Title: ydiU Protein nucleotidyltransferase YdiU, Pseudomonas putida [Q88CW2]

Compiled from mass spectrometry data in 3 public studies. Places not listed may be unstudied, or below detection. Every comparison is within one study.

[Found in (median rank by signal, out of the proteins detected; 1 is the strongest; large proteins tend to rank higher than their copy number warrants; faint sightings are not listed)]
cultured cells	#1700 of 2600 (3 studies, 1300 to 1900)

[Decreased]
CRISPRi of PP_0812, PP_0815 vs control strain [Pseudomonas putida KT2440 isoprenol-producing CRISPRi strains]: 2.7× (n=3)
CRISPRi of PP_0812, PP_4189 vs control strain [Pseudomonas putida KT2440 isoprenol-producing CRISPRi strains]: 2.9× (n=3)
CRISPRi of PP_0813, PP_0814 vs control strain [Pseudomonas putida KT2440 isoprenol-producing CRISPRi strains]: 3.2× (n=3)